## Metabolite changes in cowpea (Vigna unguiculata) seeds after 5 h of soaking compared with unsoaked seeds

Soaking, or imbibition, is the first phase of germination: the dry seed takes up water and restarts respiration and metabolism. Cowpea seeds were soaked in water at 30 °C for 5 h and compared with control seeds that had not been soaked. Metabolites in freeze-dried seed flour were measured by GC–MS.

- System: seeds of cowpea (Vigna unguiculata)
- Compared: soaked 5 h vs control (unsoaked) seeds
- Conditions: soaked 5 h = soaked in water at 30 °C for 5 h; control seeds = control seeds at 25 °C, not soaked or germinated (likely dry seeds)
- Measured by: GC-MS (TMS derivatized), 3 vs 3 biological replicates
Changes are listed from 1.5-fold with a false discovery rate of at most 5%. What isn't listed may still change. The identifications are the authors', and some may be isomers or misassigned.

Of 128 compounds compared, 31 were higher and 22 lower in “soaked 5 h” than in “control seeds”.

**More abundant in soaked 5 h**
metabolite	factor
Glucose 6-phosphate	69000000x
S-Adenosylmethionine	14000000x
2-Pyrrolidinone	180000x
Hexose phosphate	160000x
Ketoleucine	81000x
Pyruvic acid	73000x
Deoxypentitol	56000x
GABA	190x
Fructose 6-phosphate	32x
2-Oxoglutaric acid	9.3x
Xylose	5.5x
Cysteine	3.9x
Succinic acid	3.7x
Glucose	3.5x
Ribose	2.8x
Fumaric acid	2.6x
Phosphoethanolamine	2.5x
4-Hydroxybutyric acid	2.3x
MG 18:3	2.2x
Fructose	2.2x
MG 18:2	2.1x
Lysine	2x
Leucine	2x
Serine	1.8x
Galactosylglycerol	1.8x
Raffinose	1.6x
Glycerol 3-phosphate	1.6x
Arabinose	1.5x
Threonine	1.5x
Digalactosylglycerol	1.5x
Methionine	1.5x

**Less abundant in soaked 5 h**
compound	factor
2-Hydroxyglutaric acid	1400000x
Trehalose	470000x
Aspartic acid	20x
Urea	10x
Glutamic acid	3.9x
Malonic acid	3.2x
Gluconic acid	2.9x
3-Hydroxy-3-methylglutaric acid	2.7x
Alanine	2.6x
4-Hydroxyproline	2.5x
Allantoin	2.1x
Xylitol	2x
scyllo-Inositol	2x
Uric acid	1.8x
Threonic acid	1.7x
Cholesterol	1.7x
Tartaric acid	1.7x
Stigmasterol	1.6x
Sorbitol	1.6x
Erythritol	1.5x
Phosphate	1.5x
Shikimic acid	1.5x

Glucose 6-phosphate, pyruvate and S-adenosylmethionine appear on soaking, and fructose 6-phosphate and GABA rise sharply, as central metabolism restarts in the imbibing seed. Aspartate, urea and glutamate fall. The extremely large fold values belong to compounds not detected in one of the two groups, such as glucose 6-phosphate in unsoaked seeds, so they indicate appearance or disappearance rather than a measured ratio.